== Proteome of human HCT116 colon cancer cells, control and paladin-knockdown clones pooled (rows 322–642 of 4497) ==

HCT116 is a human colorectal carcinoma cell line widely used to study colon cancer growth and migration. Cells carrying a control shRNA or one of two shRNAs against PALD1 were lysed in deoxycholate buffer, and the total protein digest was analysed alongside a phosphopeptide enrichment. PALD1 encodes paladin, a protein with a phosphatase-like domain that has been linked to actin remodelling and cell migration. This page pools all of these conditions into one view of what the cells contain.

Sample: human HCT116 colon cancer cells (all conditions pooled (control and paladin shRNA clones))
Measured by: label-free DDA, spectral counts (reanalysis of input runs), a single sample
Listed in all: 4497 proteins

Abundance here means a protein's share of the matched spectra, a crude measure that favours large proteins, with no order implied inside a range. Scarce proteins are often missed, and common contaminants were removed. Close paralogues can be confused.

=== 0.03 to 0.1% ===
{"symbol": "ABCE1", "description": "ATP-binding cassette sub-family E member 1"}
{"symbol": "ABCF1", "description": "ATP-binding cassette sub-family F member 1"}
{"symbol": "ABHD10", "description": "Palmitoyl-protein thioesterase ABHD10, mitochondrial"}
{"symbol": "ACACA", "description": "Acetyl-CoA carboxylase 1"}
{"symbol": "ACADVL", "description": "Very long-chain specific acyl-CoA dehydrogenase, mitochondrial"}
{"symbol": "ACIN1", "description": "Apoptotic chromatin condensation inducer in the nucleus"}
{"symbol": "ACO1", "description": "Cytoplasmic aconitate hydratase"}
{"symbol": "ACO2", "description": "Aconitase 2, mitochondrial"}
{"symbol": "ACOT7", "description": "Cytosolic acyl coenzyme A thioester hydrolase"}
{"symbol": "ACTA1", "description": "Actin, alpha skeletal muscle"}
{"symbol": "ACTR3", "description": "Actin-related protein 3"}
{"symbol": "ADH5", "description": "Alcohol dehydrogenase class-3"}
{"symbol": "ADSL", "description": "Adenylosuccinate lyase"}
{"symbol": "AIMP1", "description": "Aminoacyl tRNA synthase complex-interacting multifunctional protein 1"}
{"symbol": "AKR1A1", "description": "Aldo-keto reductase family 1 member A1"}
{"symbol": "ALDH1B1", "description": "Aldehyde dehydrogenase X, mitochondrial"}
{"symbol": "ALDOC", "description": "Fructose-bisphosphate aldolase C"}
{"symbol": "ANXA3", "description": "Annexin A3"}
{"symbol": "AP2A1", "description": "AP-2 complex subunit alpha-1"}
{"symbol": "AP3B1", "description": "AP-3 complex subunit beta-1"}
{"symbol": "AP3D1", "description": "AP-3 complex subunit delta-1"}
{"symbol": "APEX1", "description": "DNA repair nuclease/redox regulator APEX1"}
{"symbol": "API5", "description": "Apoptosis inhibitor 5"}
{"symbol": "ARCN1", "description": "Coatomer subunit delta"}
{"symbol": "ARF3", "description": "ADP-ribosylation factor 3"}
{"symbol": "ARHGDIA", "description": "Rho GDP-dissociation inhibitor 1"}
{"symbol": "ATAD3B", "description": "ATPase family AAA domain-containing protein 3B"}
{"symbol": "BAG6", "description": "Large proline-rich protein BAG6"}
{"symbol": "BAZ1B", "description": "Tyrosine-protein kinase BAZ1B"}
{"symbol": "BCLAF1", "description": "Bcl-2-associated transcription factor 1"}
{"symbol": "BOP1", "description": "Ribosome biogenesis protein BOP1"}
{"symbol": "CACYBP", "description": "Calcyclin-binding protein"}
{"symbol": "CAPN1", "description": "Calpain-1 catalytic subunit"}
{"symbol": "CAPNS1", "description": "Calpain small subunit 1"}
{"symbol": "CAPZB", "description": "F-actin-capping protein subunit beta"}
{"symbol": "CAST", "description": "Calpastatin"}
{"symbol": "CBX3", "description": "Chromobox protein homolog 3"}
{"symbol": "CCAR2", "description": "Cell cycle and apoptosis regulator protein 2"}
{"symbol": "CCDC47", "description": "PAT complex subunit CCDC47"}
{"symbol": "CDC5L", "description": "Cell division cycle 5-like protein"}
{"symbol": "CDK1", "description": "Cyclin-dependent kinase 1"}
{"symbol": "CKAP4", "description": "Cytoskeleton-associated protein 4"}
{"symbol": "CKMT1A", "description": "Creatine kinase U-type, mitochondrial"}
{"symbol": "CNDP2", "description": "Cytosolic non-specific dipeptidase"}
{"symbol": "CNOT1", "description": "CCR4-NOT transcription complex subunit 1"}
{"symbol": "COPS4", "description": "COP9 signalosome complex subunit 4"}
{"symbol": "CPNE3", "description": "Copine-3"}
{"symbol": "CS", "description": "Citrate synthase, mitochondrial"}
{"symbol": "CSDE1", "description": "Cold shock domain-containing protein E1"}
{"symbol": "CSNK2A1", "description": "Casein kinase II subunit alpha"}
{"symbol": "CTNNB1", "description": "Catenin beta-1"}
{"symbol": "CTPS1", "description": "CTP synthase 1"}
{"symbol": "CTTN", "description": "Src substrate cortactin"}
{"symbol": "CYFIP1", "description": "Cytoplasmic FMR1-interacting protein 1"}
{"symbol": "DDX17", "description": "Probable ATP-dependent RNA helicase DDX17"}
{"symbol": "DDX18", "description": "ATP-dependent RNA helicase DDX18"}
{"symbol": "DDX24", "description": "ATP-dependent RNA helicase DDX24"}
{"symbol": "DDX47", "description": "Probable ATP-dependent RNA helicase DDX47"}
{"symbol": "DDX6", "description": "Probable ATP-dependent RNA helicase DDX6"}
{"symbol": "DIS3", "description": "Exosome complex exonuclease RRP44"}
{"symbol": "DKC1", "description": "H/ACA ribonucleoprotein complex subunit DKC1"}
{"symbol": "DLD", "description": "Dihydrolipoyl dehydrogenase, mitochondrial"}
{"symbol": "DNAJB1", "description": "DnaJ homolog subfamily B member 1"}
{"symbol": "DNAJC7", "description": "DnaJ homolog subfamily C member 7"}
{"symbol": "DPP3", "description": "Dipeptidyl peptidase 3"}
{"symbol": "DPYSL2", "description": "Dihydropyrimidinase-related protein 2"}
{"symbol": "DSG2", "description": "Desmoglein-2"}
{"symbol": "EDC4", "description": "Enhancer of mRNA-decapping protein 4"}
{"symbol": "EEF1A2", "description": "Elongation factor 1-alpha 2"}
{"symbol": "EEF1B2", "description": "Elongation factor 1-beta"}
{"symbol": "EEF1D", "description": "Elongation factor 1-delta"}
{"symbol": "EHD1", "description": "EH domain-containing protein 1"}
{"symbol": "EIF2S1", "description": "Eukaryotic translation initiation factor 2 subunit 1"}
{"symbol": "EIF2S3", "description": "Eukaryotic translation initiation factor 2 subunit 3"}
{"symbol": "EIF3D", "description": "Eukaryotic translation initiation factor 3 subunit D"}
{"symbol": "EIF3I", "description": "Eukaryotic translation initiation factor 3 subunit I"}
{"symbol": "EIF3M", "description": "Eukaryotic translation initiation factor 3 subunit M"}
{"symbol": "EIF4G2", "description": "Eukaryotic translation initiation factor 4 gamma 2"}
{"symbol": "ELAC2", "description": "Zinc phosphodiesterase ELAC protein 2"}
{"symbol": "ELP1", "description": "Elongator complex protein 1"}
{"symbol": "EPB41L2", "description": "Band 4.1-like protein 2"}
{"symbol": "EPHA2", "description": "Ephrin type-A receptor 2"}
{"symbol": "EPPK1", "description": "Epiplakin"}
{"symbol": "ERO1A", "description": "ERO1-like protein alpha"}
{"symbol": "ESD", "description": "S-formylglutathione hydrolase"}
{"symbol": "ESYT1", "description": "Extended synaptotagmin-1"}
{"symbol": "ETF1", "description": "Eukaryotic peptide chain release factor subunit 1"}
{"symbol": "ETFA", "description": "Electron transfer flavoprotein subunit alpha, mitochondrial"}
{"symbol": "EXOSC10", "description": "Exosome complex component 10"}
{"symbol": "FABP5", "description": "Fatty acid-binding protein 5"}
{"symbol": "FAM120A", "description": "Constitutive coactivator of PPAR-gamma-like protein 1"}
{"symbol": "FARSA", "description": "Phenylalanine--tRNA ligase alpha subunit"}
{"symbol": "FARSB", "description": "Phenylalanine--tRNA ligase beta subunit"}
{"symbol": "FAT1", "description": "Protocadherin Fat 1"}
{"symbol": "FBL", "description": "rRNA 2'-O-methyltransferase fibrillarin"}
{"symbol": "FEN1", "description": "Flap endonuclease 1"}
{"symbol": "FKBP5", "description": "Peptidyl-prolyl cis-trans isomerase FKBP5"}
{"symbol": "FLII", "description": "Protein flightless-1 homolog"}
{"symbol": "FTSJ3", "description": "pre-rRNA 2'-O-ribose RNA methyltransferase FTSJ3"}
{"symbol": "FUS", "description": "RNA-binding protein FUS"}
{"symbol": "GAPVD1", "description": "GTPase-activating protein and VPS9 domain-containing protein 1"}
{"symbol": "GBF1", "description": "Golgi-specific brefeldin A-resistance guanine nucleotide exchange factor 1"}
{"symbol": "GFPT1", "description": "Glutamine--fructose-6-phosphate aminotransferase [isomerizing] 1"}
{"symbol": "GLG1", "description": "Golgi apparatus protein 1"}
{"symbol": "GLUD1", "description": "Glutamate dehydrogenase 1, mitochondrial"}
{"symbol": "GNB1", "description": "Guanine nucleotide-binding protein G(I)/G(S)/G(T) subunit beta-1"}
{"symbol": "GOT1", "description": "Aspartate aminotransferase, cytoplasmic"}
{"symbol": "GOT2", "description": "Aspartate aminotransferase, mitochondrial"}
{"symbol": "GPD2", "description": "Glycerol-3-phosphate dehydrogenase, mitochondrial"}
{"symbol": "GSR", "description": "Glutathione reductase, mitochondrial"}
{"symbol": "GTPBP4", "description": "GTP-binding protein 4"}
{"symbol": "H2AZ2", "description": "Histone H2A.V"}
{"symbol": "HADHB", "description": "Trifunctional enzyme subunit beta, mitochondrial"}
{"symbol": "HARS1", "description": "Histidine--tRNA ligase, cytoplasmic"}
{"symbol": "HCFC1", "description": "HCF N-terminal chain 5"}
{"symbol": "HDGF", "description": "Hepatoma-derived growth factor"}
{"symbol": "HECTD1", "description": "E3 ubiquitin-protein ligase HECTD1"}
{"symbol": "HNRNPAB", "description": "Heterogeneous nuclear ribonucleoprotein A/B"}
{"symbol": "HNRNPD", "description": "Heterogeneous nuclear ribonucleoprotein D0"}
{"symbol": "HNRNPDL", "description": "Heterogeneous nuclear ribonucleoprotein D-like"}
{"symbol": "HNRNPF", "description": "Heterogeneous nuclear ribonucleoprotein F"}
{"symbol": "HNRNPUL1", "description": "Heterogeneous nuclear ribonucleoprotein U-like protein 1"}
{"symbol": "HSD17B10", "description": "3-hydroxyacyl-CoA dehydrogenase type-2"}
{"symbol": "IARS2", "description": "Isoleucine--tRNA ligase, mitochondrial"}
{"symbol": "IDE", "description": "Insulin-degrading enzyme"}
{"symbol": "IDH1", "description": "Isocitrate dehydrogenase [NADP] cytoplasmic"}
{"symbol": "IDH2", "description": "Isocitrate dehydrogenase [NADP], mitochondrial"}
{"symbol": "IGF2BP2", "description": "Insulin-like growth factor 2 mRNA-binding protein 2"}
{"symbol": "IGF2BP3", "description": "Insulin-like growth factor 2 mRNA-binding protein 3"}
{"symbol": "IPO9", "description": "Importin-9"}
{"symbol": "ITGB4", "description": "Integrin beta-4"}
{"symbol": "ITPR3", "description": "Inositol 1,4,5-trisphosphate-gated calcium channel ITPR3"}
{"symbol": "LETM1", "description": "Mitochondrial proton/calcium exchanger protein"}
{"symbol": "LGALS1", "description": "Galectin-1"}
{"symbol": "LMNB2", "description": "Lamin B2, isoform CRA_a"}
{"symbol": "LRBA", "description": "Lipopolysaccharide-responsive and beige-like anchor protein"}
{"symbol": "LRRC47", "description": "Leucine-rich repeat-containing protein 47"}
{"symbol": "MACROH2A1", "description": "Core histone macro-H2A.1"}
{"symbol": "MAPK1", "description": "Mitogen-activated protein kinase 1"}
{"symbol": "MAPRE1", "description": "Microtubule-associated protein RP/EB family member 1"}
{"symbol": "MARS1", "description": "Methionine--tRNA ligase, cytoplasmic"}
{"symbol": "MCMBP", "description": "Mini-chromosome maintenance complex-binding protein"}
{"symbol": "MDH1", "description": "Malate dehydrogenase, cytoplasmic"}
{"symbol": "ME1", "description": "NADP-dependent malic enzyme"}
{"symbol": "METAP2", "description": "Methionine aminopeptidase"}
{"symbol": "MMS19", "description": "MMS19 nucleotide excision repair protein homolog"}
{"symbol": "MOV10", "description": "Helicase MOV-10"}
{"symbol": "MTAP", "description": "S-methyl-5'-thioadenosine phosphorylase"}
{"symbol": "MTHFD1L", "description": "Monofunctional C1-tetrahydrofolate synthase, mitochondrial"}
{"symbol": "MTREX", "description": "Exosome RNA helicase MTR4"}
{"symbol": "MYH14", "description": "Myosin-14"}
{"symbol": "MYL12A", "description": "Myosin regulatory light chain 12A"}
{"symbol": "MYL6", "description": "Myosin light polypeptide 6"}
{"symbol": "MYO1B", "description": "Unconventional myosin-Ib"}
{"symbol": "NAA15", "description": "N-alpha-acetyltransferase 15, NatA auxiliary subunit"}
{"symbol": "NAMPT", "description": "Nicotinamide phosphoribosyltransferase"}
{"symbol": "NAP1L1", "description": "Nucleosome assembly protein 1-like 1"}
{"symbol": "NARS1", "description": "Asparagine--tRNA ligase, cytoplasmic"}
{"symbol": "NCAPD2", "description": "Condensin complex subunit 1"}
{"symbol": "NCBP1", "description": "Nuclear cap-binding protein subunit 1"}
{"symbol": "NCKAP1", "description": "Nck-associated protein 1"}
{"symbol": "NDUFS1", "description": "NADH-ubiquinone oxidoreductase 75 kDa subunit, mitochondrial"}
{"symbol": "NOP2", "description": "28S rRNA (cytosine(4447)-C(5))-methyltransferase"}
{"symbol": "NPLOC4", "description": "Nuclear protein localization protein 4 homolog"}
{"symbol": "NSF", "description": "Vesicle-fusing ATPase"}
{"symbol": "NSFL1C", "description": "NSFL1 cofactor p47"}
{"symbol": "NT5DC1", "description": "5'-nucleotidase domain-containing protein 1"}
{"symbol": "NUDC", "description": "Nuclear migration protein nudC"}
{"symbol": "NUDCD1", "description": "NudC domain-containing protein 1"}
{"symbol": "NUP133", "description": "Nuclear pore complex protein Nup133"}
{"symbol": "NUP205", "description": "Nuclear pore complex protein Nup205"}
{"symbol": "NUP210", "description": "Nuclear pore membrane glycoprotein 210"}
{"symbol": "NUP98", "description": "Nuclear pore complex protein Nup98-Nup96"}
{"symbol": "OLA1", "description": "Obg-like ATPase 1"}
{"symbol": "OPA1", "description": "Dynamin-like GTPase OPA1, mitochondrial"}
{"symbol": "PAPSS1", "description": "Bifunctional 3'-phosphoadenosine 5'-phosphosulfate synthase 1"}
{"symbol": "PARK7", "description": "Parkinson disease protein 7"}
{"symbol": "PCBP2", "description": "Poly(rC)-binding protein 2"}
{"symbol": "PDLIM5", "description": "PDZ and LIM domain protein 5"}
{"symbol": "PDS5A", "description": "Sister chromatid cohesion protein PDS5 homolog A"}
{"symbol": "PEBP1", "description": "Phosphatidylethanolamine-binding protein 1"}
{"symbol": "PGM1", "description": "Phosphoglucomutase-1"}
{"symbol": "PHGDH", "description": "D-3-phosphoglycerate dehydrogenase"}
{"symbol": "PLCB3", "description": "1-phosphatidylinositol 4,5-bisphosphate phosphodiesterase beta-3"}
{"symbol": "PLS3", "description": "Plastin-3"}
{"symbol": "PNP", "description": "Purine nucleoside phosphorylase"}
{"symbol": "POLR1A", "description": "DNA-directed RNA polymerase I subunit RPA1"}
{"symbol": "POLR2A", "description": "DNA-directed RNA polymerase II subunit RPB1"}
{"symbol": "POLR2B", "description": "DNA-directed RNA polymerase"}
{"symbol": "PPFIBP1", "description": "Liprin-beta-1"}
{"symbol": "PPIB", "description": "Peptidyl-prolyl cis-trans isomerase B"}
{"symbol": "PPID", "description": "Peptidyl-prolyl cis-trans isomerase D"}
{"symbol": "PPM1G", "description": "Protein phosphatase 1G"}
{"symbol": "PPP1CA", "description": "Serine/threonine-protein phosphatase PP1-alpha catalytic subunit"}
{"symbol": "PPP6R3", "description": "Serine/threonine-protein phosphatase 6 regulatory subunit 3"}
{"symbol": "PRDX2", "description": "Peroxiredoxin-2"}
{"symbol": "PRDX4", "description": "Peroxiredoxin-4"}
{"symbol": "PRDX6", "description": "Peroxiredoxin-6"}
{"symbol": "PRKCSH", "description": "Glucosidase 2 subunit beta"}
{"symbol": "PRPF19", "description": "Pre-mRNA-processing factor 19"}
{"symbol": "PRPF6", "description": "Pre-mRNA-processing factor 6"}
{"symbol": "PSAT1", "description": "Phosphoserine aminotransferase"}
{"symbol": "PSMA7", "description": "Proteasome subunit alpha type-7"}
{"symbol": "PSMB1", "description": "Proteasome subunit beta type-1"}
{"symbol": "PSMB5", "description": "Proteasome subunit beta type-5"}
{"symbol": "PSMC1", "description": "26S proteasome regulatory subunit 4"}
{"symbol": "PSMC3", "description": "26S proteasome regulatory subunit 6A"}
{"symbol": "PSMD11", "description": "26S proteasome non-ATPase regulatory subunit 11"}
{"symbol": "PSMD12", "description": "26S proteasome non-ATPase regulatory subunit 12"}
{"symbol": "PSMD13", "description": "26S proteasome non-ATPase regulatory subunit 13"}
{"symbol": "PSMD5", "description": "26S proteasome non-ATPase regulatory subunit 5"}
{"symbol": "PSMD6", "description": "26S proteasome non-ATPase regulatory subunit 6"}
{"symbol": "PSME1", "description": "Proteasome activator complex subunit 1"}
{"symbol": "PSME2", "description": "Proteasome activator complex subunit 2"}
{"symbol": "PSME3", "description": "Proteasome activator complex subunit 3"}
{"symbol": "PWP2", "description": "Periodic tryptophan protein 2 homolog"}
{"symbol": "PYCR1", "description": "Pyrroline-5-carboxylate reductase 1, mitochondrial"}
{"symbol": "RAB7A", "description": "Ras-related protein Rab-7a"}
{"symbol": "RAN", "description": "GTP-binding nuclear protein Ran"}
{"symbol": "RANGAP1", "description": "Ran GTPase-activating protein 1"}
{"symbol": "RAP1GDS1", "description": "Rap1 GTPase-GDP dissociation stimulator 1"}
{"symbol": "RBBP4", "description": "Histone-binding protein RBBP4"}
{"symbol": "RBM25", "description": "RNA-binding protein 25"}
{"symbol": "RCC2", "description": "Protein RCC2"}
{"symbol": "RCN1", "description": "Reticulocalbin-1"}
{"symbol": "RNH1", "description": "Ribonuclease inhibitor"}
{"symbol": "RPA1", "description": "Replication protein A 70 kDa DNA-binding subunit"}
{"symbol": "RPL10", "description": "Large ribosomal subunit protein uL16"}
{"symbol": "RPL10A", "description": "Large ribosomal subunit protein uL1"}
{"symbol": "RPL15", "description": "Large ribosomal subunit protein eL15"}
{"symbol": "RPL17", "description": "60S ribosomal protein L17"}
{"symbol": "RPL23", "description": "Large ribosomal subunit protein uL14"}
{"symbol": "RPL7", "description": "Large ribosomal subunit protein uL30"}
{"symbol": "RPL7A", "description": "Large ribosomal subunit protein eL8"}
{"symbol": "RPL8", "description": "Large ribosomal subunit protein uL2"}
{"symbol": "RPL9", "description": "Large ribosomal subunit protein uL6"}
{"symbol": "RPLP0", "description": "Large ribosomal subunit protein uL10"}
{"symbol": "RPLP2", "description": "Large ribosomal subunit protein P2"}
{"symbol": "RPS12", "description": "Small ribosomal subunit protein eS12"}
{"symbol": "RPS15", "description": "Small ribosomal subunit protein uS19"}
{"symbol": "RPS17", "description": "Small ribosomal subunit protein eS17"}
{"symbol": "RPS27A", "description": "Ubiquitin-ribosomal protein eS31 fusion protein"}
{"symbol": "RPS6", "description": "Small ribosomal subunit protein eS6"}
{"symbol": "RPS7", "description": "Small ribosomal subunit protein eS7"}
{"symbol": "RPS8", "description": "Small ribosomal subunit protein eS8"}
{"symbol": "RRM1", "description": "Ribonucleoside-diphosphate reductase large subunit"}
{"symbol": "RRM2", "description": "Ribonucleoside-diphosphate reductase subunit M2"}
{"symbol": "S100A6", "description": "Protein S100-A6"}
{"symbol": "SAFB", "description": "Scaffold attachment factor B1"}
{"symbol": "SARS", "description": "Serine--tRNA ligase, cytoplasmic"}
{"symbol": "SART3", "description": "Spliceosome associated factor 3, U4/U6 recycling protein"}
{"symbol": "SDHA", "description": "Succinate dehydrogenase [ubiquinone] flavoprotein subunit, mitochondrial"}
{"symbol": "SEC23A", "description": "Protein transport protein Sec23A"}
{"symbol": "SEC24C", "description": "Protein transport protein Sec24C"}
{"symbol": "SEPTIN9", "description": "Septin-9"}
{"symbol": "SERPINB6", "description": "Serpin B6"}
{"symbol": "SET", "description": "Protein SET"}
{"symbol": "SF3A3", "description": "Splicing factor 3A subunit 3"}
{"symbol": "SFN", "description": "14-3-3 protein sigma"}
{"symbol": "SHMT2", "description": "Serine hydroxymethyltransferase, mitochondrial"}
{"symbol": "SLC25A3", "description": "Solute carrier family 25 member 3"}
{"symbol": "SLC25A5", "description": "ADP/ATP translocase 2"}
{"symbol": "SLC3A2", "description": "4F2 cell-surface antigen heavy chain"}
{"symbol": "SMARCC1", "description": "SWI/SNF complex subunit SMARCC1"}
{"symbol": "SMC1A", "description": "Structural maintenance of chromosomes protein 1A"}
{"symbol": "SMC3", "description": "Structural maintenance of chromosomes protein 3"}
{"symbol": "SMU1", "description": "WD40 repeat-containing protein SMU1"}
{"symbol": "SOD1", "description": "Superoxide dismutase [Cu-Zn]"}
{"symbol": "SON", "description": "Protein SON"}
{"symbol": "SORD", "description": "Sorbitol dehydrogenase"}
{"symbol": "SRP68", "description": "Signal recognition particle subunit SRP68"}
{"symbol": "SSFA2", "description": "Sperm-specific antigen 2"}
{"symbol": "SSRP1", "description": "FACT complex subunit SSRP1"}
{"symbol": "STAT1", "description": "Signal transducer and activator of transcription 1-alpha/beta"}
{"symbol": "STOML2", "description": "Stomatin-like protein 2, mitochondrial"}
{"symbol": "STRAP", "description": "Serine-threonine kinase receptor-associated protein"}
{"symbol": "SUPT5H", "description": "Transcription elongation factor SPT5"}
{"symbol": "SUPT6H", "description": "Transcription elongation factor SPT6"}
{"symbol": "SYMPK", "description": "Symplekin"}
{"symbol": "TAGLN2", "description": "Transgelin-2"}
{"symbol": "TBL1XR1", "description": "F-box-like/WD repeat-containing protein TBL1XR1"}
{"symbol": "TBL3", "description": "Transducin beta-like protein 3"}
{"symbol": "TES", "description": "Testin"}
{"symbol": "THOP1", "description": "Thimet oligopeptidase"}
{"symbol": "THRAP3", "description": "Thyroid hormone receptor-associated protein 3"}
{"symbol": "TNPO1", "description": "Transportin-1"}
{"symbol": "TNPO3", "description": "Transportin-3"}
{"symbol": "TOMM70", "description": "Mitochondrial import receptor subunit TOM70"}
{"symbol": "TOP2A", "description": "DNA topoisomerase 2-alpha"}
{"symbol": "TP53BP1", "description": "TP53-binding protein 1"}
{"symbol": "TPM3", "description": "Tropomyosin alpha-3 chain"}
{"symbol": "TPP2", "description": "Tripeptidyl-peptidase 2"}
{"symbol": "TRIM25", "description": "E3 ubiquitin/ISG15 ligase TRIM25"}
{"symbol": "TRIP12", "description": "E3 ubiquitin-protein ligase TRIP12"}
{"symbol": "TSR1", "description": "Pre-rRNA-processing protein TSR1 homolog"}
{"symbol": "TTLL12", "description": "Tubulin--tyrosine ligase-like protein 12"}
{"symbol": "TXNDC5", "description": "TXNDC5 protein"}
{"symbol": "U2AF2", "description": "Splicing factor U2AF 65 kDa subunit"}
{"symbol": "U2SURP", "description": "U2 snRNP-associated SURP motif-containing protein"}
{"symbol": "UBA2", "description": "SUMO-activating enzyme subunit 2"}
{"symbol": "UBAP2L", "description": "Ubiquitin-associated protein 2-like"}
{"symbol": "UBE2O", "description": "(E3-independent) E2 ubiquitin-conjugating enzyme"}
{"symbol": "UBQLN1", "description": "Ubiquilin-1"}
{"symbol": "UBTF", "description": "Nucleolar transcription factor 1"}
{"symbol": "UGDH", "description": "UDP-glucose 6-dehydrogenase"}
{"symbol": "UHRF1", "description": "E3 ubiquitin-protein ligase UHRF1"}
{"symbol": "UNC45A", "description": "Protein unc-45 homolog A"}
{"symbol": "UQCRC1", "description": "Cytochrome b-c1 complex subunit 1, mitochondrial"}
{"symbol": "UQCRC2", "description": "Cytochrome b-c1 complex subunit 2, mitochondrial"}
{"symbol": "USP10", "description": "Ubiquitin carboxyl-terminal hydrolase 10"}
{"symbol": "USP14", "description": "Ubiquitin carboxyl-terminal hydrolase 14"}
{"symbol": "VDAC2", "description": "Non-selective voltage-gated ion channel VDAC2"}
{"symbol": "WARS1", "description": "Tryptophan--tRNA ligase, cytoplasmic"}
{"symbol": "WDR3", "description": "WD repeat-containing protein 3"}
{"symbol": "WDR36", "description": "WD repeat-containing protein 36"}
{"symbol": "XRN2", "description": "5'-3' exoribonuclease 2"}
{"symbol": "YARS1", "description": "Tyrosine--tRNA ligase, cytoplasmic"}
{"symbol": "YBX3", "description": "Y-box-binding protein 3"}
{"symbol": "YWHAB", "description": "14-3-3 protein beta/alpha"}
{"symbol": "YWHAG", "description": "14-3-3 protein gamma"}
{"symbol": "YWHAH", "description": "14-3-3 protein eta"}